# SLC12A5 – Solute carrier family 12 member 5 in Homo sapiens

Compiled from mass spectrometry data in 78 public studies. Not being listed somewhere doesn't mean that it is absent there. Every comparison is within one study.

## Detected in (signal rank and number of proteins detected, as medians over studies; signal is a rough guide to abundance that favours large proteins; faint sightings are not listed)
- premotor cortex [no. 160 of 3700 (1 study)]
- entorhinal cortex [no. 260 of 4800 (1 study)]
- perirhinal cortex [no. 270 of 4900 (1 study)]
- CA1 region of hippocampus [no. 350 of 5300 (1 study)]
- prefrontal cortex [no. 350 of 5000 (2 studies, 320 to 380)]
- cerebellum [no. 320 of 3700 (5 studies, 210 to 850)]
- cerebral cortex [no. 440 of 5500 (5 studies, 390 to 730)]
- occipital cortex [no. 420 of 3800 (1 study)]
- parietal cortex [no. 440 of 3700 (1 study)]
- temporal cortex [no. 520 of 4800 (2 studies)]
- meninges [no. 420 of 2400 (1 study)]
- Purkinje cells [no. 530 of 3400 (1 study)]
- temporal lobe [no. 600 of 3800 (1 study)]
- frontal cortex [no. 700 of 3700 (5 studies, 310 to 1800)]
- sensorimotor cortex [no. 720 of 3200 (1 study)]
- middle temporal gyrus [no. 770 of 3200 (1 study)]
- substantia nigra [no. 960 of 4800 (3 studies, 500 to 2000)]
- white matter [no. 580 of 1400 (3 studies, 480 to 730)]
- brain parenchyma [no. 370 of 570 (1 study)]
- motor cortex [no. 870 of 3000 (1 study)]
- cerebellar cortex [no. 630 of 1500 (1 study)]
- hippocampus [no. 1100 of 4100 (4 studies, 470 to 1200)]
- olfactory bulb [no. 980 of 3300 (1 study)]
- retina [no. 1100 of 4100 (2 studies, 1000 to 1200)]
- brain [no. 1200 of 4700 (5 studies, 640 to 1500)]
- brainstem [no. 1200 of 4000 (1 study)]
- dentate gyrus [no. 1300 of 4900 (1 study)]
- medulla oblongata [no. 1100 of 2900 (1 study)]
- amygdala [no. 820 of 1700 (1 study)]
- dorsolateral prefrontal cortex [no. 1100 of 2800 (1 study)]
- HT-29 cells [no. 2400 of 9400 (2 studies, 2100 to 2700)]
- iPSC-derived cortical neurons [no. 2200 of 4600 (1 study)]
- mammary xenograft tumor (Homo sapiens with Mus musculus) [no. 3200 of 8100 (1 study)]
- iPSC-derived macrophages [no. 3100 of 7200 (2 studies, 2900 to 3400)]
- mesenchymal stem cells [no. 3200 of 6300 (1 study)]
- induced neurons [no. 3800 of 7800 (2 studies, 3700 to 3800)]
- hippocampal graft (Homo sapiens with Mus musculus) [no. 3800 of 7600 (1 study)]
- anterior lens capsule [no. 3400 of 5500 (1 study)]
- pancreatic stroma [no. 3500 of 5300 (1 study)]
- exocrine pancreas parenchyma [no. 3700 of 5900 (1 study)]
- pancreatic neuroendocrine neoplasm [no. 4100 of 7000 (1 study)]
- HFFF-TERT fibroblasts (Homo sapiens with Human betaherpesvirus 5) [no. 4600 of 7800 (1 study)]
- iPSC-derived dopaminergic neurons [no. 5100 of 8800 (1 study)]
- iPSC-derived neural cells [no. 5100 of 8300 (1 study)]
- BE(2)-C cells [no. 4900 of 7400 (1 study)]
- melanoma [no. 5100 of 7300 (1 study)]
- medulloblastoma [no. 5600 of 8200 (1 study)]
- medulloblastoma tumor [no. 5600 of 8300 (1 study)]

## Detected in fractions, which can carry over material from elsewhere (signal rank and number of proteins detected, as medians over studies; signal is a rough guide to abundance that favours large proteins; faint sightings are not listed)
- angular gyrus, Sarkosyl-soluble fraction [no. 98 of 4000 (1 study)]
- cerebral cortex, insoluble fraction [no. 84 of 1200 (1 study)]
- cerebral cortex, synaptoneurosomes [no. 240 of 5400 (1 study)]
- frontal cortex, sarkosyl-insoluble fraction [no. 170 of 2100 (1 study)]
- angular gyrus, sarkosyl-insoluble fraction [no. 510 of 7500 (1 study)]
- spinal cord, synaptoneurosomes [no. 450 of 5500 (1 study)]
- cerebral cortex, synaptosomes [no. 200 of 840 (1 study)]
- brain, sarkosyl-insoluble fraction [no. 360 of 2500 (1 study)]
- middle frontal gyrus, membranes [no. 320 of 1700 (1 study)]
- cerebral cortex, sarkosyl-insoluble fraction [no. 400 of 1800 (1 study)]
- white matter, extracellular vesicles [no. 710 of 3500 (1 study)]
- retina, RIPA buffer extract [no. 1200 of 4600 (1 study)]
- cerebral cortex, microvessels [no. 1500 of 6100 (1 study)]

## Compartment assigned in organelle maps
- cytosol (UniProt gives cell membrane and cell projection) [NCI-H727 cells]

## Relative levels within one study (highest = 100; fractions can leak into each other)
- biliary tract cancer cell lines 100, bone cancer cell lines 94, pancreas cancer cell lines 91, pleura cancer cell lines 90, down to haematopoietic and lymphoid cancer cell lines 31

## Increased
- adrenal gland tissue from children; adrenocortical tumour vs normal adrenal tissue: 1.6x (n=32)
- 10-week cortical organoids differentiated from human induced pluripotent stem cells vs human induced pluripotent stem cells (UCLiOO017-A-1 line); cortical organoids (BrainPhys medium) vs undifferentiated iPSCs: quantified only in BrainPhys organoid (n=3)
- cultured human cells; covalent PIN1 inhibitor CL71 vs DMSO: 1.4x (n=2)
- human HFFF-TERT fibroblasts, cell-surface glycoprotein enrichment; vaccinia virus infection (18 h) vs mock: 1.8x (n=2)
- human hiPSC-derived Ngn2-induced neurons vs human hiPSCs; Ngn2-induced neurons (18 days) vs hiPSCs: 18x (n=2)
- human KOLF2.1J iPSCs differentiated into neurons in culture; day 21 of neuronal differentiation vs undifferentiated iPSCs: quantified only in day 21 (n=5)
- human KOLF2.1J iPSCs differentiated into neurons in culture; day 28 of neuronal differentiation vs undifferentiated iPSCs: quantified only in day 28 (n=5)
- human SEM B-cell acute lymphoblastic leukemia cells carrying an auxin-inducible degron on CTCF; CTCF degradation by IAA (48 h) vs untreated: 1.4x (n=3)

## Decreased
- brain tissue from human donors; c9+FTLD-TDP vs healthy control: 2.6x (n=10)
- cultured human cells (FamC set); Torin plus ATR inhibitor vs Torin alone: 1.4x (n=4)
- microdissected parenchymal regions of pancreas from pancreatic ductal adenocarcinoma patients; neoplastic parenchyma vs histologically healthy acinar parenchyma: 1.6x (n=9)

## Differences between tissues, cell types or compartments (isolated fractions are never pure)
- extracellular vesicles isolated by density gradient from postmortem brain tissue of individuals with Alzheimer's disease; density fraction 4 (endo-lysosomal-enriched EVs) vs fraction 1 (plasma membrane-enriched EVs): 1.9x higher (n=8)
- extracellular vesicles isolated by density gradient from postmortem brain tissue of individuals with Alzheimer's disease; density fraction 8 vs fraction 1: 3.1x higher (n=5)
- cortical brain tissue of healthy adult humans; isolated cerebral vessels vs bulk cortical tissue: 2.5x lower (n=4)
- laser-microdissected formalin-fixed post-mortem human brain tissue; white matter vs cortex in control brain: 330x lower (n=3)

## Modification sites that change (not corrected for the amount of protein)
- S963 phosphorylation (Q9H2X9): human ML-1 cells; 10% serum (10 min) vs untreated: 3.6x lower (n=4)
- T6 phosphorylation (Q9H2X9): human ML-1 cells; 10% serum (10 min) vs untreated: 4.5x higher (n=4)